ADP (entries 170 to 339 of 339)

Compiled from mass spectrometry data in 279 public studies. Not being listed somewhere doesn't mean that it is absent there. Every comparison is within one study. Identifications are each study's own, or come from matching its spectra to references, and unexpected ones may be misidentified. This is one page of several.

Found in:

  hindbrain (Mus musculus) [1 study]
  induced pluripotent stem cells (Mus musculus) [1 study]
  embryonic stem cells (Mus musculus) [1 study]
  feces (Mus musculus with Bacteroides acidifaciens) [1 study]
  feces (Mus musculus with Clostridia) [1 study]
  feces (Mus musculus with Escherichia coli) [1 study]
  RAW264.7 cells (Mus musculus with murine norovirus 1) [1 study]
  C2C12 myoblasts (Mus musculus) [1 study]
  feces (Mus musculus) [1 study]
  soft tissue sarcoma (Mus musculus) [1 study]
  intestinal organoids (Mus musculus) [1 study]
  podocytes (Mus musculus) [1 study]
  heart ventricle (Mus musculus) [1 study]
  cerebrospinal fluid (Mus musculus) [1 study]
  stress erythroid progenitors (Mus musculus) [1 study]
  red blood cells (Mus musculus) [1 study]
  duodenum (Mus musculus) [1 study]
  skeletal muscle (tibialis anterior) (Mus musculus) [1 study]
  skeletal muscle (upper arm) (Mus musculus) [1 study]
  4T1 cells (Mus musculus) [1 study]
  hematopoietic stem and progenitor cells (Mus musculus) [1 study]
  activated B cells (Mus musculus) [1 study]
  tumor-infiltrating neutrophils (Mus musculus) [1 study]
  intestinal epithelial cells (Mus musculus) [1 study]
  Fh1fl/fl cells (Mus musculus) [1 study]
  Fh1-/- cells (Mus musculus) [1 study]
  kidney epithelial cells (Mus musculus) [1 study]
  mesenchymal stem cells (Mus musculus) [1 study]
  blood CD8+ T cells (Mus musculus) [1 study]
  spleen and lymph node CD8+ T cells (Mus musculus) [1 study]
  choroid plexus (Mus musculus) [1 study]
  peripheral blood mononuclear cells (Mus musculus) [1 study]
  spleen macrophages (Mus musculus) [1 study]
  liver macrophages (Mus musculus) [1 study]
  dorsal root ganglion (Mus musculus) [1 study]
  KPC FC1245 cells (Mus musculus) [1 study]
  Panc02 cells (Mus musculus) [1 study]
  fetal brain (Mus musculus) [1 study]
  fetal heart (Mus musculus) [1 study]
  fetal liver (Mus musculus) [1 study]
  placenta (Mus musculus) [1 study]
  HY19636 cells (Mus musculus) [1 study]
  MEL cells (Mus musculus) [1 study]
  cecum (Mus musculus) [1 study]
  small intestine (Mus musculus) [1 study]
  colon mucosa (Mus musculus) [1 study]
  extraocular muscle (Mus musculus) [1 study]
  CAR-T cells (Mus musculus) [1 study]
  CD8 CAR-T cells (Mus musculus) [1 study]
  peritoneal macrophages (Mus musculus with Salmonella enterica) [1 study]
  Pfa1 cells (Mus musculus) [1 study]
  extensor digitorum longus muscle (Mus musculus) [1 study]
  soleus muscle (Mus musculus) [1 study]
  lung tumor-derived cell lines (Mus musculus) [1 study]
  MPNST cell lines (Mus musculus) [1 study]
  3T3-L1 cells (Mus musculus) [1 study]
  natural killer cells (Mus musculus) [1 study]
  astrocytes (Mus musculus) [1 study]
  small cell lung cancer cells (Mus musculus) [1 study]
  skeletal muscle (Oryctolagus cuniculus) [1 study]
  endothelial cells (Ovis aries) [1 study]
  cultured cells (Porphyromonas gingivalis) [1 study]
  fruit (Prunus armeniaca) [1 study]
  hypothalamus (Rattus norvegicus) [1 study]
  retina (Rattus norvegicus) [1 study]
  gastrocnemius muscle (Rattus norvegicus) [1 study]
  heart (Rattus norvegicus) [1 study]
  white adipose tissue (Rattus norvegicus) [1 study]
  kidney (Rattus norvegicus) [1 study]
  lung (Rattus norvegicus) [1 study]
  brown adipose tissue (Rattus norvegicus) [1 study]
  adult female worms (Schistosoma mansoni) [1 study]
  cultured cells (Sinorhizobium meliloti) [1 study]
  cultured cells (Streptococcus mutans) [1 study]
  cultured cells (Synechococcus sp. PCC 7002) [1 study]
  flag leaf (Triticum aestivum) [1 study]
  cultured cells (Trypanosoma brucei brucei) [1 study]
  kernel (Zea mays) [1 study]
  endosperm (Zea mays) [1 study]
  small intestine contents (microbial community with Mus musculus) [1 study]
  cecal contents (microbial community with Mus musculus) [1 study]
  dental plaque (microbial community with Homo sapiens) [1 study]
  sea ice (microbial community) [1 study]
  lake water column (microbial community) [1 study]

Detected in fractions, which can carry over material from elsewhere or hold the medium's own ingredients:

  breast milk, fat fraction (Homo sapiens) [1 study]
  breast milk, skim fraction (Homo sapiens) [1 study]
  heart interstitial fluid, interstitial fluid (Mus musculus) [1 study]
  kidney interstitial fluid, interstitial fluid (Mus musculus) [1 study]
  liver interstitial fluid, interstitial fluid (Mus musculus) [1 study]
  lung interstitial fluid, interstitial fluid (Mus musculus) [1 study]
  mesenchymal stem cells, cytosol (Mus musculus) [1 study]
  mesenchymal stem cells, mitochondria (Mus musculus) [1 study]
  culture medium (Mus musculus) [1 study]
  cultured cells, culture medium (Veillonella parvula) [1 study]
  reactor water, culture medium (microbial community) [1 study]

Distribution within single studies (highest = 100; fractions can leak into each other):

  Mus musculus: heart 100, liver 62, kidney 30, lung 18
  Mus musculus: heart interstitial fluid interstitial fluid 100, liver interstitial fluid interstitial fluid 77, lung interstitial fluid interstitial fluid 18, kidney interstitial fluid interstitial fluid 13

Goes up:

  bone marrow-derived macrophages from mice, cultured with L929-conditioned medium | LPS priming and ATP stimulation vs untreated | 5.6× (n=4)
  CD8 T cells purified from mice | graft-versus-host disease (day 7) vs naive T cells | 2.7× (n=3)
  cecal contents of BALB/c mice colonized with a 14-member synthetic human gut microbiota vs cecal contents of germ-free BALB/c mice | 14SM colonization vs germ-free, both on fiber-rich diet | 2.1× (n=4)
  colon tissue of TIGAR-floxed mice | intestinal epithelium-specific TIGAR knockout vs wild type, both with DSS | 2.3× (n=3)
  intracellular metabolites of Sinorhizobium meliloti Rm2011 cells grown in M9 minimal medium with sucrose | pSymA deletion vs wild type | 1.8× (n=5)
  cultured bloodstream-form Trypanosoma brucei brucei strain 427 cells | MIPS15 (1 µM, 5 h) vs DMSO | 1.6× (n=4)
  mouse Fh1-/- kidney-derived cell clones CL1 and CL19 vs mouse Fh1fl/fl kidney-derived cells | Fh1 knockout vs Fh1fl/fl, both with non-targeting siRNA | 1.5× (n=5)
  heart ventricles of 10-week-old male mice | ZT18 vs ZT6 in wild type | 14× (n=3)
  human HTR-8/SVneo trophoblast cells | DCVC (12 h) vs untreated | 2.3× (n=5)
  HY19636 mouse pancreatic ductal adenocarcinoma cells | DON vs untreated | 2.2× (n=3)
  human K562 cells | inosine vs vehicle, in 2,000 nM folic acid | 2× (n=3)
  human K562 cells | inosine vs vehicle, in 100 nM folic acid | 1.8× (n=3)
  liver of female rats | pregnancy day 11-13 vs nulliparous | 1.9× (n=4)
  liver of female rats | pregnancy day 18-20 vs nulliparous | 1.8× (n=6)
  human normal lung fibroblasts | Fizz2 vs untreated | 1.6× (n=5)
  mouse erythroleukemia (MEL) cells | GF109203X vs vehicle, both at 2000 nM folic acid | 1.6× (n=4)
  human NCI/ADR-RES cancer cells | MITOx30 (25 µM, 12 h) vs vehicle | 3.7× (n=4)
  quadriceps muscle of 6-month-old male DBA/2J-mdx mice | once-daily prednisone vs vehicle | 1.8× (n=3)
  right ventricular free wall of adult male rats | SC144 vs vehicle, both in monocrotaline rats | 1.5× (n=10)
  human SEM leukemia cells | SLC31A1 knockout vs intergenic control sgRNA | 1.6× (n=6)
  human SEM leukemia cells expressing RFP | 50 uM BCS for 14 days vs vehicle, in RFP-expressing cells | 1.5× (n=3)
  human SEM leukemia cells | BCS vs vehicle | 1.7× (n=3)

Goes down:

  mouse 3T3-L1 cells | MDI differentiation day 8 vs undifferentiated | 2× (n=3)
  human A375 melanoma cells | vemurafenib-resistant vs parental | 3.1× (n=4)
  serum of patients tested for SARS-CoV-2 | mild COVID-19 vs SARS-CoV-2 negative | 1.8× (n=17)
  bone marrow-derived macrophages from primary mice | pristane-treated vs control mice | 3.6× (n=5)
  human iPSC-derived brain organoids | PTEN, TP53, CDKN2A and CDKN2B knockout vs wild type, both 4 months old | 2.2× (n=5)
  human BT-474 breast cancer cells (intracellular metabolites) | 40 uM Fasnall vs untreated | 1.9× (n=3)
  in vitro differentiated CD4+ T cells from wild-type C57BL/6 mice | Th17 conditions vs no added cytokines, wild type | 2.2× (n=3)
  activated splenic naive CD8+ T cells from male C57BL/6J mice, cultured with anti-CD3, anti-CD28 and IL-2 for 24 h | G6pd knockout vs G6pd control | 45× (n=3)
  activated splenic CD8+ T cells from mice, cultured 24 h with anti-CD3, anti-CD28 and IL-2 | Pgd knockout vs Pgd flox/flox control | 2.6× (n=3)
  cecal contents of mice | 36 °C vs 22 °C ambient temperature for 7 days | 1.7× (n=10)
  bloodstream-form Trypanosoma brucei brucei RBP42Ty1 conditional knockdown cells | RBP42 knockdown (2 days) vs wild type | 1.8× (n=4)
  Saccharomyces cerevisiae cells grown in synthetic complete medium | histone H3 H113N mutant vs wild type | 1.6× (n=5)
  Bacillus subtilis mneP mneS mutant cells grown in LB | 0.15 mM MnCl2 vs untreated | 4.1× (n=3)
  Bacillus subtilis yqgC sodA double mutant cells grown in LB | 0.15 mM MnCl2 vs untreated | 1.9× (n=3)
  Bacillus subtilis yqgC sodA double mutant cells grown in LB vs Bacillus subtilis CU1065 cells grown in LB | yqgC sodA mutant vs wild type, both with 0.15 mM MnCl2 | 1.7× (n=3)
  Bacillus subtilis CU1065 cells grown in LB | 0.15 mM MnCl2 for 60 min vs untreated, mneP mneS deletion | 1.7× (n=3)
  Bacillus subtilis CU1065 cells grown in LB | 0.15 mM MnCl2 for 60 min vs untreated, yqgC sodA deletion | 1.6× (n=3)
  culture medium conditioned by activated mouse OT-I CD8+ T cells vs cell culture medium without cells, incubated for 10 h | medium after 10 h of activated T cell culture vs blank medium at 10 h | 1.7× (n=3)
  human feces | Crohn's disease vs healthy controls | 3.5× (n=27)
  flag leaves of bread wheat cultivar Sonalika | high temperature vs control temperature, 7 days | 4.1× (n=6)
  human HCT-116 colorectal cancer cells, aqueous-phase metabolite extract | hypoxia (2% O2) vs normoxia (21% O2) | 2.2× (n=10)
  human HCT-116 colorectal cancer cells | paclitaxel (24 h) vs untreated | 1.6× (n=4)
  heart tissue of mice | CHCHD10 S55L mutant vs wild type at 125 days | 3× (n=6)
  heart tissue of mice | CHCHD10 S55L mutant vs wild type at 225 days | 4.6× (n=5)
  trophozoite-stage Plasmodium falciparum-infected human red blood cells | atovaquone (10x IC50, 2.5 h) vs untreated, drug-sensitive D6 strain | 1.6× (n=3)
  human K562 cells | SHIN1 (1.25 uM, 48 h) vs vehicle, both in 2000 nM folic acid | 2.2× (n=3)
  human K562 cells | 20 nM vs 2000 nM folic acid for 48 h | 1.6× (n=3)
  human K562 cells | 100 nM folic acid for 4 days vs 2,000 nM folic acid | 1.6× (n=4)
  human MDS-L myelodysplastic syndrome cells | 100 nM OT82 vs untreated | 1.7× (n=4)
  mouse erythroleukemia (MEL) cells | SHIN1 (1.25 uM) vs vehicle, both in 2000 nM folic acid | 2× (n=3)
  differentiated mouse podocyte cell line cells | Tug1 knockdown vs pLKO control | 1.6× (n=3)
  mouse RAW macrophage cells | compound C6 deubiquitinase inhibitor vs DMSO vehicle | 1.5× (n=5)
  leukodepleted packed red blood cells from healthy adult donors in ACD-A/AS-3 additive solution, cold-stored | 42 days of cold storage vs 1 day | 1.8× (n=6)
  human SEM leukemia cells overexpressing AOX vs human SEM leukemia cells expressing RFP | AOX overexpression vs RFP, both treated with 50 uM BCS | 1.9× (n=3)
  human SEM B-ALL leukemia cells | I3IN002 vs DMSO | 1.9× (n=3)
  human SEM B-cell acute lymphoblastic leukemia cells | 6-mercaptopurine (24 h) vs none, both with BCS | 1.8× (n=3)
  gastrocnemius skeletal muscle of adult male C57BL/6J mice | continuous isoflurane anesthesia vs cervical dislocation | 1.5× (n=8)
  gastrocnemius skeletal muscle of adult male C57BL/6J mice | pentobarbital anesthesia vs cervical dislocation | 1.5× (n=8)
  spleen of mice | 7 Gy irradiation vs not irradiated, both saline-infused | 2.6× (n=4)
  spleen of mice | 8 Gy irradiation vs not irradiated, both saline-infused | 4.2× (n=4)
  spleen of mice | 9 Gy irradiation vs not irradiated, both saline-infused | 6.1× (n=4)
  spleen of mice | 10 Gy irradiation vs not irradiated, both saline-infused | 12× (n=4); this study has 6 more such comparisons
  whole Caenorhabditis elegans worms | fasting for 4 hours vs fed ad libitum | 1.6× (n=3)
  human WM88 melanoma cells (BRAF-mutated, PLX4720-sensitive) | PLX4720 (8 µM, 24 h) vs DMSO | 1.7× (n=5)

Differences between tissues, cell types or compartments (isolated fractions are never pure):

  Homo sapiens | ccRCC tumour vs adjacent normal kidney, both sampled intraoperatively in vivo | 2.4× lower (n=5)
  Mus musculus | kidney vs heart | 4.2× lower (n=8)
  Mus musculus interstitial fluid | kidney vs heart interstitial fluid | 10× lower (n=8)
  Mus musculus | liver vs heart | 2× lower (n=8)
  Mus musculus interstitial fluid | liver vs heart interstitial fluid | 1.8× lower (n=8)
  Mus musculus | lung vs heart | 4.9× lower (n=7)
  Mus musculus interstitial fluid | lung vs heart interstitial fluid | 3.8× lower (n=8)